# Proteome of rice (Oryza sativa) shoots infected with Rhizoctonia solani (1 to 431 of 4318)

Total protein was extracted from rice shoots inoculated with Rhizoctonia solani, the necrotrophic fungus that causes sheath blight. Spectra were searched against the rice proteome only, so only host proteins are identified.

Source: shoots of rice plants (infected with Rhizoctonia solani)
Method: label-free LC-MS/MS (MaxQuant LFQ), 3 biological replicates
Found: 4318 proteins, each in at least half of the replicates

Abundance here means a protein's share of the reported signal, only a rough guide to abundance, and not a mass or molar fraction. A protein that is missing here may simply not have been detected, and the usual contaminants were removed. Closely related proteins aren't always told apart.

| gene | protein | amount (%) |
| --- | --- | --- |
| rbcL | Ribulose bisphosphate carboxylase large chain | 3.6 |
| SUS1 | Sucrose synthase 1 | 2.5 |
| Os12g0624000 | 5-methyltetrahydropteroyltriglutamate--homocysteine methyltransferase 2 | 1.2 |
| Os11g0455500 | Adenosylhomocysteinase | 1.1 |
| Os01g0501800 | 33 kDa subunit of oxygen evolving system of photosystem II | 1 |
| GAPC1 | Glyceraldehyde-3-phosphate dehydrogenase 1, cytosolic | 0.94 |
| TubA | Tubulin alpha chain | 0.91 |
| REFA1 | Elongation factor 1-alpha | 0.91 |
| LOC_Os11g47760 | Heat shock cognate 70 kDa protein, putative, expressed | 0.9 |
| Os02g0519900 | Elongation factor 2 | 0.85 |
| FRK2 | Fructokinase-2 | 0.77 |
| atpB | ATP synthase subunit beta, chloroplastic | 0.75 |
| LOC_Os03g02780 | Histone H4 | 0.74 |
| TUBB5 | Tubulin beta-5 chain | 0.73 |
| FBA1 | Fructose-bisphosphate aldolase 1, cytoplasmic | 0.71 |
| atpA | ATP synthase subunit alpha, chloroplastic | 0.64 |
| RCABP89 | Chlorophyll a-b binding protein, chloroplastic | 0.58 |
| Os10g0478200 | Malate dehydrogenase, cytoplasmic | 0.58 |
| Os07g0141400 | 23 kDa subunit of oxygen evolving system of photosystem II | 0.57 |
| GF14C | 14-3-3-like protein GF14-C | 0.57 |
| GAPC2 | Glyceraldehyde-3-phosphate dehydrogenase 2, cytosolic | 0.56 |
| ENO1 | Enolase | 0.54 |
| Os07g0500300 | Os07g0500300 protein | 0.53 |
| HSP81-3 | Heat shock protein 81-3 | 0.52 |
| Os04g0656100 | Plasma membrane ATPase | 0.5 |
| psbB | Photosystem II CP47 reaction center protein | 0.45 |
| UAM1 | UDP-arabinopyranose mutase 1 | 0.45 |
| H2B.11/H2B.2/H2B.9/… | Histone H2B.11 | 0.45 |
| RBCS/RBCS1 | Ribulose bisphosphate carboxylase small subunit, chloroplastic 1 | 0.44 |
| Act | Actin | 0.42 |
| APX1 | L-ascorbate peroxidase 1, cytosolic | 0.42 |
| Os06g0701100 | Eukaryotic initiation factor 4A-1 | 0.42 |
| SUS2 | Sucrose synthase 2 | 0.42 |
| CAM2 | Calmodulin-2 | 0.4 |
| UGP | UTP--glucose-1-phosphate uridylyltransferase | 0.4 |
| CATA | Catalase isozyme A | 0.4 |
| GER5 | Germin-like protein 8-14 | 0.39 |
| ALDP | Fructose-bisphosphate aldolase, chloroplastic | 0.39 |
| Os11g0104900/Os12g0104800 | Clathrin heavy chain 1 | 0.38 |
| R40C1 | Ricin B-like lectin R40C1 | 0.37 |
| PDIL1-1 | Protein disulfide isomerase-like 1-1 | 0.37 |
| psbC | Photosystem II CP43 reaction center protein | 0.37 |
| TPI | Triosephosphate isomerase, cytosolic | 0.37 |
| Os07g0544800 | Oxygen-evolving enhancer protein 3, chloroplastic | 0.36 |
| CAB1R | Chlorophyll a-b binding protein 1, chloroplastic | 0.36 |
| Os06g0114000 | Os06g0114000 protein | 0.36 |
| UGD3 | UDP-glucose 6-dehydrogenase 3 | 0.33 |
| Os08g0560900 | Photosystem I reaction center subunit II, chloroplastic | 0.33 |
| COMT | Flavone 3'-O-methyltransferase 1 | 0.32 |
| Os02g0121300 | Peptidyl-prolyl cis-trans isomerase | 0.32 |
| UXS-3 | UDP-glucuronate decarboxylase | 0.32 |
| Os08g0191100 | Putative aconitate hydratase, cytoplasmic | 0.32 |
| Os06g0133800 | transketolase | 0.31 |
| Os02g0625500 | Adenosine kinase | 0.31 |
| Os01g0233000 | Salt stress root protein RS1 | 0.3 |
| G6PGH1 | 6-phosphogluconate dehydrogenase, decarboxylating 1 | 0.3 |
| GF14F | 14-3-3-like protein GF14-F | 0.29 |
| Os05g0574400 | Malate dehydrogenase | 0.29 |
| psbD | Photosystem II D2 protein | 0.28 |
| Os02g0718900 | ADP,ATP carrier protein, mitochondrial | 0.27 |
| Os04g0459500 | Glyceraldehyde-3-phosphate dehydrogenase | 0.27 |
| PORA | Protochlorophyllide reductase A, chloroplastic | 0.27 |
| LOC_Os11g13890 | Chlorophyll a-b binding protein, chloroplastic | 0.27 |
| V-ATPase B | Vacuolar proton pump subunit B | 0.26 |
| LOC_Os03g04220 | glutathione transferase | 0.26 |
| GLYI-11 | Lactoylglutathione lyase | 0.26 |
| Os07g0694000 | Phosphoinositide phospholipase C | 0.26 |
| LOC_Os03g53800 | Glycosyl hydrolase family 3 N terminal domain containing protein, expressed | 0.25 |
| BIP1 | Heat shock 70 kDa protein BIP1 | 0.25 |
| LOC_Os03g04240 | glutathione transferase | 0.25 |
| FBA3 | Fructose-bisphosphate aldolase 3, cytoplasmic | 0.25 |
| Os01g0654500 | Isocitrate dehydrogenase [NADP] | 0.24 |
| Os01g0866200 | Histone H3.2 | 0.24 |
| LOC_Os03g50480 | phosphoglucomutase (alpha-D-glucose-1,6-bisphosphate-dependent) | 0.24 |
| Os05g0496200 | Phosphoglycerate kinase | 0.24 |
| Os11g0455800 | Serine hydroxymethyltransferase | 0.24 |
| BAS1 | 2-Cys peroxiredoxin BAS1, chloroplastic | 0.24 |
| CAB2R | Chlorophyll a-b binding protein 2, chloroplastic | 0.23 |
| Os05g0429400 | Os05g0429400 protein | 0.23 |
| Os01g0926300 | Os01g0926300 protein | 0.23 |
| prx65 | Peroxidase | 0.23 |
| Os01g0978100 | Cysteine synthase | 0.23 |
| Os02g0595700 | Elongation factor Tu | 0.22 |
| PAL | Phenylalanine ammonia-lyase | 0.22 |
| LOC_Os12g17910 | 60 kDa chaperonin alpha subunit | 0.22 |
| LOC_Os03g05730 | Cell division cycle protein 48, putative, expressed | 0.21 |
| RACK1A | Small ribosomal subunit protein RACK1z | 0.21 |
| Os07g0662500 | Elongation factor 1-beta | 0.21 |
| RCABP69 | Chlorophyll a-b binding protein, chloroplastic | 0.21 |
| Os04g0402100 | Calnexin | 0.2 |
| Os02g0285300 | Os02g0285300 protein | 0.2 |
| Os01g0502700/Os05g0461400 | Probable histone H2A.5 | 0.2 |
| RPS19A | Small ribosomal subunit protein eS19 | 0.19 |
| LOC_Os12g43600 | Glycine-rich RNA-binding protein GRP1A, putative, expressed | 0.19 |
| Os07g0180900 | Os07g0180900 protein | 0.19 |
| DHAR1 | Probable glutathione S-transferase DHAR1, cytosolic | 0.19 |
| LOC_Os03g38000 | 30S ribosomal protein S3, chloroplastic | 0.18 |
| Os02g0797500 | Aspartate aminotransferase | 0.18 |
| SAM2 | S-adenosylmethionine synthase 2 | 0.18 |
| HEMC | Porphobilinogen deaminase, chloroplastic | 0.18 |
| Os01g0817700 | phosphoglycerate mutase (2,3-diphosphoglycerate-independent) | 0.17 |
| Os07g0562700 | Chlorophyll a-b binding protein, chloroplastic | 0.17 |
| PLD1 | Phospholipase D alpha 1 | 0.17 |
| Os01g0962700 | Peroxidase | 0.17 |
| TCTP | Translationally-controlled tumor protein homolog | 0.17 |
| RCA | Ribulose bisphosphate carboxylase/oxygenase activase, chloroplastic | 0.17 |
| Os03g0815200 | Probable methylenetetrahydrofolate reductase (NADH) | 0.17 |
| LOC_Os03g11410 | mitochondrial processing peptidase | 0.17 |
| LOC_Os03g59310 | 40S ribosomal protein S2, putative, expressed | 0.17 |
| ACLB-1 | ATP-citrate synthase beta chain protein 1 | 0.17 |
| LOC_Os03g04410 | Aconitate hydratase | 0.17 |
| LOC_Os03g05980 | 30S ribosomal protein S4, chloroplastic | 0.16 |
| 60SP0 | Large ribosomal subunit protein uL10 | 0.16 |
| MDAR3 | Monodehydroascorbate reductase 3, cytosolic | 0.16 |
| psaB | Photosystem I P700 chlorophyll a apoprotein A2 | 0.16 |
| dip3 | DIP3 | 0.16 |
| SODCC1 | Superoxide dismutase [Cu-Zn] 1 | 0.16 |
| ADF4 | Actin-depolymerizing factor 4 | 0.16 |
| Os12g0623900 | 5-methyltetrahydropteroyltriglutamate--homocysteine methyltransferase 1 | 0.15 |
| Os10g0462900 | 60 kDa chaperonin | 0.15 |
| Os01g0839900 | Os01g0839900 protein | 0.15 |
| ARF/Os01g0813400 | ADP-ribosylation factor 2 | 0.15 |
| GLN1-1 | Glutamine synthetase cytosolic isozyme 1-1 | 0.15 |
| Os05g0103200 | Peptidyl-prolyl cis-trans isomerase | 0.15 |
| PIP1-2 | Probable aquaporin PIP1-2 | 0.15 |
| LOC_Os03g58050 | 40S ribosomal protein S18, putative, expressed | 0.15 |
| AP25 | Aspartyl protease 25 | 0.15 |
| GSTF2 | Probable glutathione S-transferase GSTF2 | 0.15 |
| BGLU7 | Beta-glucosidase 7 | 0.14 |
| GST | glutathione transferase | 0.14 |
| APX2 | L-ascorbate peroxidase 2, cytosolic | 0.14 |
| RAN2 | GTP-binding nuclear protein Ran-2 | 0.14 |
| PETE | Plastocyanin, chloroplastic | 0.14 |
| Os06g0716700 | Endoplasmin homolog | 0.14 |
| Os02g0768600 | inorganic diphosphatase | 0.14 |
| R40G2 | Ricin B-like lectin R40G2 | 0.14 |
| GLU | Ferredoxin-dependent glutamate synthase, chloroplastic | 0.14 |
| VLN2 | Villin-2 | 0.14 |
| OJ1528D07.7 | Glyceraldehyde-3-phosphate dehydrogenase | 0.13 |
| PRXIIC | Peroxiredoxin-2C | 0.13 |
| LOC_Os03g52690 | CBS domain containing protein, expressed | 0.13 |
| GLN2 | Glutamine synthetase, chloroplastic | 0.13 |
| Os01g0358400 | 40S ribosomal protein S4 | 0.13 |
| ACC2 | Acetyl-CoA carboxylase 2 | 0.13 |
| Os02g0753300 | Os02g0753300 protein | 0.13 |
| LOC_Os11g32260 | Alpha-mannosidase | 0.13 |
| Os07g0658600 | Os07g0658600 protein | 0.13 |
| RPS27AB | Ubiquitin-ribosomal protein eS31y fusion protein | 0.13 |
| Os11g0148500 | Pyruvate kinase 1, cytosolic | 0.13 |
| Os01g0180800 | 70 kDa heat shock protein | 0.13 |
| LOC_Os12g38000 | 60S ribosomal protein L2 | 0.13 |
| Os02g0169300 | Phosphoglycerate kinase | 0.13 |
| PIP2-6 | Probable aquaporin PIP2-6 | 0.13 |
| RPL5B | Large ribosomal subunit protein uL18y | 0.13 |
| Os07g0188800 | methylmalonate-semialdehyde dehydrogenase (CoA acylating) | 0.13 |
| Os02g0523500 | Ribonuclease | 0.13 |
| VDAC2 | Mitochondrial outer membrane protein porin 2 | 0.13 |
| Os04g0533300 | Os04g0533300 protein | 0.12 |
| psbA | Photosystem II protein D1 | 0.12 |
| Os02g0699600 | Os02g0699600 protein | 0.12 |
| Os01g0326000 | Peroxidase | 0.12 |
| LOC_Os03g53860 | Glycosyl hydrolase family 3 N terminal domain containing protein, expressed | 0.12 |
| RPS16A | Small ribosomal subunit protein uS9 | 0.12 |
| Os04g0623800 | Aminomethyltransferase | 0.12 |
| psaC | Photosystem I iron-sulfur center | 0.12 |
| Os02g0621700 | Succinate--CoA ligase [ADP-forming] subunit beta, mitochondrial | 0.12 |
| TIP2-2 | Probable aquaporin TIP2-2 | 0.12 |
| Os05g0382600 | Os05g0382600 protein | 0.12 |
| Os05g0116000 | Os05g0116000 protein | 0.12 |
| Os05g0303000 | Os05g0303000 protein | 0.12 |
| Os04g0234600 | Sedoheptulose-1,7-bisphosphatase, chloroplastic | 0.12 |
| LOC_Os03g55150 | Eukaryotic translation initiation factor 5A | 0.12 |
| PIP2-1 | Probable aquaporin PIP2-1 | 0.11 |
| Os04g0457000 | Chlorophyll a-b binding protein, chloroplastic | 0.11 |
| petC | Cytochrome b6-f complex iron-sulfur subunit, chloroplastic | 0.11 |
| Os06g0571400 | Elongation factor 1-gamma 3 | 0.11 |
| Os08g0366000 | phosphoenolpyruvate carboxylase | 0.11 |
| Os08g0525600 | peptidylprolyl isomerase | 0.11 |
| Os05g0459900 | 60S ribosomal protein L36 | 0.11 |
| Os02g0774300 | Os02g0774300 protein | 0.11 |
| Os07g0614500 | Elongation factor 1-delta 1 | 0.11 |
| TUBB4 | Tubulin beta-4 chain | 0.11 |
| Os07g0669100 | Xylose isomerase | 0.11 |
| VDAC5 | Mitochondrial outer membrane protein porin 5 | 0.11 |
| Os01g0531500 | Os01g0531500 protein | 0.11 |
| Os04g0640700 | Os04g0640700 protein | 0.11 |
| LOC_Os11g02400 | Non-specific lipid-transfer protein | 0.11 |
| LOC_Os03g08440 | Small ribosomal subunit protein uS2 | 0.11 |
| CLPC1 | Chaperone protein ClpC1, chloroplastic | 0.11 |
| RPL3 | Large ribosomal subunit protein uL3 | 0.11 |
| Aldh2b | Aldehyde dehydrogenase ALDH2b | 0.11 |
| Os07g0513000 | F-ATPase gamma subunit | 0.1 |
| Os03g0711400 | Coatomer subunit alpha-1 | 0.1 |
| Os01g0784800 | NAD(P)H dehydrogenase (quinone) | 0.1 |
| GF14B | 14-3-3-like protein GF14-B | 0.1 |
| ROMT-15 | Tricin synthase 1 | 0.1 |
| NDKR | Nucleoside diphosphate kinase 1 | 0.1 |
| SODCP | Superoxide dismutase [Cu-Zn], chloroplastic | 0.1 |
| FRK1 | Fructokinase-1 | 0.1 |
| Os04g0677500 | Pyruvate kinase | 0.1 |
| Os05g0573700 | Ketol-acid reductoisomerase, chloroplastic | 0.1 |
| GLO1 | Glycolate oxidase 1 | 0.1 |
| a3 | Plasma membrane ATPase | 0.099 |
| TRXM | Thioredoxin M5, chloroplastic | 0.099 |
| prx125 | Peroxidase | 0.099 |
| LFNR2 | Ferredoxin--NADP reductase, leaf isozyme 2, chloroplastic | 0.099 |
| CHI | Chalcone--flavanone isomerase | 0.098 |
| Os06g0196300 | Peroxiredoxin Q, chloroplastic | 0.096 |
| Os01g0723400 | Malic enzyme | 0.096 |
| Os02g0244700 | phosphoenolpyruvate carboxylase | 0.095 |
| CGTb | Glycosyltransferase | 0.095 |
| Os04g0349500 | 40S ribosomal protein S8 | 0.095 |
| P0660F12.19 | Beta 1,3-glucanase | 0.095 |
| 24K23.14 | DUF26-like protein | 0.095 |
| prx27 | Peroxidase | 0.094 |
| LOC_Os11g42500 | Dirigent protein | 0.094 |
| Os04g0386600 | Os04g0386600 protein | 0.093 |
| Os05g0190500 | Os05g0190500 protein | 0.093 |
| Os01g0505400 | 2-hydroxyacyl-CoA lyase | 0.092 |
| ASR5 | Abscisic stress-ripening protein 5 | 0.092 |
| LOC_Os03g52840 | Serine hydroxymethyltransferase | 0.092 |
| Os02g0794700 | Leucine aminopeptidase 2, chloroplastic | 0.092 |
| Os02g0698000 | Phosphoribulokinase | 0.092 |
| LOC_Os11g01510 | E1 ubiquitin-activating enzyme | 0.091 |
| Os02g0591700 | 60S ribosomal protein L6 | 0.091 |
| SALT | Salt stress-induced protein | 0.09 |
| VDAC1 | Mitochondrial outer membrane protein porin 1 | 0.09 |
| LOC_Os10g27190 | 40S ribosomal protein S17-4, putative, expressed | 0.09 |
| prx16 | Peroxidase | 0.09 |
| Os01g0659200 | Os01g0659200 protein | 0.09 |
| Os06g0644200 | H(+)-exporting diphosphatase | 0.089 |
| PDC2 | Pyruvate decarboxylase 2 | 0.089 |
| LOC_Os03g54890 | 60S ribosomal protein L13a-2, putative, expressed | 0.089 |
| Os08g0562700 | Puromycin-sensitive aminopeptidase | 0.088 |
| LOC_Os10g41410 | Nucleoside diphosphate kinase | 0.088 |
| TUBA1 | Tubulin alpha-1 chain | 0.088 |
| prx11 | Peroxidase | 0.087 |
| ADI1 | Ferredoxin-1, chloroplastic | 0.087 |
| CSP2 | Cold shock domain protein 2 | 0.087 |
| Os08g0478200 | ATP synthase subunit d, mitochondrial | 0.086 |
| ltp2 | Non-specific lipid-transfer protein | 0.086 |
| LOC_Os03g56670 | Photosystem I reaction center subunit III | 0.086 |
| psaA | Photosystem I P700 chlorophyll a apoprotein A1 | 0.086 |
| LOC_Os03g50540 | NADH-ubiquinone oxidoreductase 75 kDa subunit, mitochondrial, putative, expressed | 0.086 |
| RPL10A | Large ribosomal subunit protein uL1 | 0.085 |
| RPL18A | Large ribosomal subunit protein eL20 | 0.085 |
| LOC_Os03g16860 | 70 kDa heat shock protein | 0.085 |
| Os07g0229900 | 40S ribosomal protein S12 | 0.083 |
| RPL11 | Large ribosomal subunit protein uL5 | 0.083 |
| PR4 | Os11g0592200 protein | 0.083 |
| Os01g0720500 | Chlorophyll a-b binding protein, chloroplastic | 0.083 |
| CRO1 | Calreticulin | 0.082 |
| LTP2-B | Non-specific lipid-transfer protein 2B | 0.082 |
| Os02g0162500 | 30S ribosomal protein S11, chloroplastic | 0.082 |
| Os01g0710000 | Os01g0710000 protein | 0.082 |
| Os02g0197600 | Chlorophyll a-b binding protein, chloroplastic | 0.082 |
| Os02g0739600 | Pyruvate dehydrogenase E1 component subunit alpha-1, mitochondrial | 0.081 |
| PAA1 | Proteasome subunit alpha type-6 | 0.081 |
| Os09g0115400 | Polyadenylate-binding protein | 0.08 |
| Os04g0390000 | 2-oxoglutarate dehydrogenase, mitochondrial | 0.08 |
| P0047B08.9 | Malate dehydrogenase | 0.08 |
| Os06g0196600 | 3-oxoacyl-[acyl-carrier-protein] synthase | 0.08 |
| Os09g0535000 | Os09g0535000 protein | 0.079 |
| Os04g0501000 | Os04g0501000 protein | 0.079 |
| LFNR1 | Ferredoxin--NADP reductase, leaf isozyme 1, chloroplastic | 0.078 |
| Os12g0189300 | Os12g0189300 protein | 0.078 |
| Os05g0350500 | ERBB-3 BINDING PROTEIN 1 | 0.078 |
| Os07g0112700 | Os07g0112700 protein | 0.077 |
| Os06g0118700 | Os06g0118700 protein | 0.076 |
| Os04g0650800 | D-3-phosphoglycerate dehydrogenase | 0.076 |
| Os06g0594100 | 3-hydroxyisobutyryl-CoA hydrolase | 0.076 |
| Os05g0593100 | V-type proton ATPase subunit C | 0.076 |
| PAE1 | Proteasome subunit alpha type-5 | 0.075 |
| AT9 | Acyl transferase 9 | 0.075 |
| petA | Cytochrome f | 0.074 |
| Os06g0196900 | 20 kDa chaperonin, chloroplastic | 0.074 |
| Os05g0375400 | Os05g0375400 protein | 0.073 |
| Os06g0152100 | Profilin LP04 | 0.072 |
| Os08g0530200 | Os08g0530200 protein | 0.072 |
| Os02g0131300 | ATP synthase | 0.072 |
| Os05g0456300 | Os05g0456300 protein | 0.072 |
| SUMO1 | Small ubiquitin-related modifier 1 | 0.071 |
| PFP-ALPHA | Pyrophosphate--fructose 6-phosphate 1-phosphotransferase subunit alpha | 0.071 |
| Os04g0688300 | Peroxidase | 0.071 |
| FTSH2 | ATP-dependent zinc metalloprotease FTSH 2, chloroplastic | 0.069 |
| TUBB1 | Tubulin beta-1 chain | 0.069 |
| Os01g0868900 | Os01g0868900 protein | 0.069 |
| LOC_Os03g17070 | ATP synthase B chain, chloroplast, putative, expressed | 0.069 |
| Os02g0328300 | Os02g0328300 protein | 0.069 |
| GDCSH | Glycine cleavage system H protein, mitochondrial | 0.069 |
| LOC_Os12g14070 | 70 kDa heat shock protein | 0.068 |
| LOC_Os12g25710 | proline--tRNA ligase | 0.068 |
| Os05g0556100 | Os05g0556100 protein | 0.067 |
| Os01g0191500 | Os01g0191500 protein | 0.067 |
| Cht4 | Chitinase 4 | 0.067 |
| Os04g0679400 | Os04g0679400 protein | 0.066 |
| Os02g0720900 | Os02g0720900 protein | 0.066 |
| Os07g0577700 | Succinate--CoA ligase [ADP-forming] subunit alpha, mitochondrial | 0.066 |
| LOC_Os03g29770 | EF hand family protein, expressed | 0.066 |
| Os04g0435700 | Os04g0435700 protein | 0.066 |
| Os03g0733400 | Zinc finger BED domain-containing protein RICESLEEPER 2 | 0.065 |
| Os09g0249700 | Os09g0249700 protein | 0.065 |
| LOC_Os03g59300 | Expressed protein | 0.065 |
| CATB | Catalase isozyme B | 0.065 |
| Os02g0760300 | peptidylprolyl isomerase | 0.064 |
| Os05g0399100 | Os05g0399100 protein | 0.064 |
| OJ1470_H06.117 | Photosystem II 10 kDa polypeptide, chloroplastic | 0.064 |
| GSA | Glutamate-1-semialdehyde 2,1-aminomutase, chloroplastic | 0.064 |
| AIP2/AIP1 | DEAD-box ATP-dependent RNA helicase 15 | 0.063 |
| Os02g0588500 | glycerophosphodiester phosphodiesterase | 0.063 |
| LOC_Os03g59020 | CCT-theta | 0.063 |
| Os02g0146700 | 26S proteasome non-ATPase regulatory subunit 2 homolog | 0.063 |
| Os04g0485300 | Glucose-6-phosphate 1-dehydrogenase | 0.063 |
| YCHF1 | Obg-like ATPase 1 | 0.063 |
| bip108 | 60S ribosomal protein L22-2, putative, expressed | 0.063 |
| FTSH1 | ATP-dependent zinc metalloprotease FTSH 1, chloroplastic | 0.062 |
| Os02g0218200 | Aminopeptidase M1-A | 0.062 |
| PDIL2-1 | Protein disulfide isomerase-like 2-1 | 0.062 |
| ACLA-3 | ATP-citrate synthase alpha chain protein 3 | 0.062 |
| HXK6 | Hexokinase-6 | 0.062 |
| G6PGH2 | 6-phosphogluconate dehydrogenase, decarboxylating 2, chloroplastic | 0.062 |
| LOC_Os10g22520 | Cellulase containing protein, expressed | 0.061 |
| UGD5 | UDP-glucose 6-dehydrogenase 5 | 0.061 |
| Os02g0287000 | Small ribosomal subunit protein eS1 | 0.061 |
| Os08g0234000 | Os08g0234000 protein | 0.061 |
| SG12 | Large ribosomal subunit protein uL16y | 0.06 |
| Os03g0758100 | Alpha-1,4 glucan phosphorylase | 0.06 |
| Os05g0482700 | phosphoglycerate mutase (2,3-diphosphoglycerate-independent) | 0.06 |
| Os06g0103500 | Acyl-coenzyme A oxidase | 0.06 |
| Os07g0147900 | Ferredoxin--NADP reductase, embryo isozyme, chloroplastic | 0.06 |
| Os02g0767500 | Mitochondrial phosphate transporter | 0.06 |
| Os02g0793700 | Os02g0793700 protein | 0.06 |
| Os07g0208000 | Small ribosomal subunit protein uS8c | 0.06 |
| Os08g0327400 | Enoyl-[acyl-carrier-protein] reductase [NADH] 1, chloroplastic | 0.059 |
| Os05g0227600 | Os05g0227600 protein | 0.059 |
| Os06g0153800 | Proteasome subunit beta | 0.059 |
| CARB | Carbamoyl phosphate synthase arginine-specific large chain, chloroplastic | 0.059 |
| Os08g0117300 | Small ribosomal subunit protein uS15y | 0.059 |
| RPL9 | Large ribosomal subunit protein uL6 | 0.059 |
| LOC_Os11g42550 | Dirigent protein | 0.059 |
| Os01g0382400 | Os01g0382400 protein | 0.058 |
| GRXC6 | Glutaredoxin-C6 | 0.058 |
| Os01g0348600 | Glyoxysomal fatty acid beta-chain multifunctional protein | 0.058 |
| AGD2 | Probable LL-diaminopimelate aminotransferase, chloroplastic | 0.058 |
| NTF2 | Nuclear transport factor 2 | 0.058 |
| Os01g0760600 | Aspartate aminotransferase, cytoplasmic | 0.058 |
| PORB | Protochlorophyllide reductase B, chloroplastic | 0.058 |
| LOC_Os12g42550 | Methyl-CpG binding domain containing protein, expressed | 0.058 |
| UAM3 | UDP-arabinopyranose mutase 3 | 0.058 |
| PBF1 | Proteasome subunit beta type-1 | 0.058 |
| MFP | Peroxisomal fatty acid beta-oxidation multifunctional protein | 0.057 |
| LOC_Os03g14530 | 40S ribosomal protein S20, putative, expressed | 0.057 |
| Os02g0736400 | dihydropyrimidine dehydrogenase (NADP(+)) | 0.057 |
| LOC_Os12g38140 | Expressed protein | 0.057 |
| Os07g0645400 | NADH dehydrogenase [ubiquinone] flavoprotein 1, mitochondrial | 0.057 |
| PPDK1 | Pyruvate, phosphate dikinase 1, chloroplastic | 0.057 |
| Os05g0208000 | Os05g0208000 protein | 0.056 |
| LOC_Os03g18570 | 40S ribosomal protein S7 | 0.056 |
| Os05g0110300 | Os05g0110300 protein | 0.056 |
| OSJNBa0049B20.25 | Germin-like protein | 0.056 |
| LOC_Os12g23180 | Os12g0420200 protein | 0.056 |
| Os04g0613600 | Os04g0613600 protein | 0.056 |
| SODA | Superoxide dismutase [Mn], mitochondrial | 0.055 |
| Os05g0155601 | Importin subunit alpha-1b | 0.055 |
| ACC1 | Acetyl-CoA carboxylase 1 | 0.055 |
| P0402A09.2 | Small ribosomal subunit protein uS7c | 0.055 |
| GDH1 | Glutamate dehydrogenase 1, mitochondrial | 0.055 |
| Os10g0505700 | Nonspecific lipid-transfer protein 2, putative, expressed | 0.055 |
| Os01g0372700 | asparagine--tRNA ligase | 0.055 |
| GME-1 | GDP-mannose 3,5-epimerase 1 | 0.055 |
| RCS3 | Cysteine synthase | 0.054 |
| ZIP1 | Magnesium-protoporphyrin IX monomethyl ester [oxidative] cyclase | 0.054 |
| RPL12-2 | Large ribosomal subunit protein bL12c | 0.054 |
| CAM1-1 | Calmodulin-1 | 0.054 |
| LOC_Os10g05069 | Alpha-mannosidase | 0.054 |
| Os11g0174000 | Coatomer subunit beta-1 | 0.054 |
| Os04g0515300 | Os04g0515300 protein | 0.053 |
| Os07g0435300 | Os07g0435300 protein | 0.053 |
| RPL7A-1/RPL7A-2 | Large ribosomal subunit protein eL8z | 0.053 |
| BADH2 | Betaine aldehyde dehydrogenase 2 | 0.053 |
| Os08g0548900 | Proteasome subunit alpha type-7-A | 0.053 |
| Os05g0108800 | Cytochrome b5 | 0.053 |
| Os06g0611900 | Os06g0611900 protein | 0.053 |
| TRXH | Thioredoxin H1 | 0.053 |
| Os09g0394900 | Annexin | 0.053 |
| FAH | Fumarylacetoacetase | 0.053 |
| Os01g0104400 | Os01g0104400 protein | 0.052 |
| LTP110-A | Non-specific lipid-transfer protein 3 | 0.052 |
| LOC_Os03g07570 | alanine--glyoxylate transaminase | 0.052 |
| LOC_Os03g42220 | T-complex protein 1 subunit beta | 0.052 |
| LOC_Os10g10244 | Alanine--tRNA ligase | 0.052 |
| Os08g0562500 | Os08g0562500 protein | 0.052 |
| Os06g0608700 | Fructose-bisphosphate aldolase | 0.052 |
| Os09g0529100 | Probable 6-phosphogluconolactonase 4, chloroplastic | 0.051 |
| OsICDH | Isocitrate dehydrogenase [NADP] | 0.051 |
| LOC_Os03g37970 | 60S ribosomal protein L13 | 0.051 |
| Os07g0657200 | Os07g0657200 protein | 0.051 |
| PAF1 | Proteasome subunit alpha type-1 | 0.051 |
| GRC2 | Glutathione reductase, cytosolic | 0.05 |
| Os03g0743400/Os03g0162200 | Probable histone H2A variant 3 | 0.05 |
| Os02g0815500 | Alcohol dehydrogenase class-3 | 0.05 |
| LOC_Os12g04440 | 2-isopropylmalate synthase | 0.05 |
| Os03g0655700 | 3-isopropylmalate dehydrogenase | 0.049 |
| ADH1 | Alcohol dehydrogenase 1 | 0.049 |
| Os02g0805200 | Proliferating cell nuclear antigen | 0.049 |
| Os06g0486800 | Formate dehydrogenase 1, mitochondrial | 0.048 |
| PLD2 | Phospholipase D alpha 2 | 0.048 |
| Os02g0123500 | Os02g0123500 protein | 0.048 |
| Os07g0516200 | Os07g0516200 protein | 0.048 |
| Os02g0704800 | ornithine carbamoyltransferase | 0.048 |
| UGD1 | UDP-glucose 6-dehydrogenase 1 | 0.048 |
| Os07g0609000 | Os07g0609000 protein | 0.048 |
| Os03g0776000 | Glucose-6-phosphate isomerase, cytosolic A | 0.048 |
| Os02g0634900 | Proteasome subunit alpha type | 0.048 |
| Os02g0194100 | Citrate synthase | 0.048 |
| KMK0024M20.13 | Os06g0157000 protein | 0.047 |
| LOC_Os03g04590 | 60S ribosomal protein L23, putative, expressed | 0.047 |
| XTH8 | Xyloglucan endotransglycosylase/hydrolase protein 8 | 0.047 |
| Os06g0143900 | Coatomer subunit beta'-1 | 0.047 |
| Os04g0465600 | Os04g0465600 protein | 0.047 |
| Os02g0830100 | oligopeptidase A | 0.047 |
| RPT1B/RPT1A | 26S proteasome regulatory subunit 7B | 0.047 |
| Os04g0338000 | Probable aldo-keto reductase 2 | 0.047 |
| LOC_Os10g07210 | Hsp20/alpha crystallin family protein, expressed | 0.047 |
| GF14D | 14-3-3-like protein GF14-D | 0.046 |
| CPK1 | Calcium-dependent protein kinase 1 | 0.046 |
| PSBS1 | Photosystem II 22 kDa protein 1, chloroplastic | 0.046 |
| Os05g0302700 | ADP/ATP translocase | 0.046 |
| CHLI | Magnesium-chelatase subunit ChlI, chloroplastic | 0.046 |
| PIP2-2 | Probable aquaporin PIP2-2 | 0.046 |
| Os02g0332200 | T-complex protein 1 subunit delta | 0.046 |

The most abundant proteins are those of photosynthesis, carbon metabolism and translation, led by the Rubisco large chain and sucrose synthase 1. Fungal proteins would not be identified because only rice sequences were searched.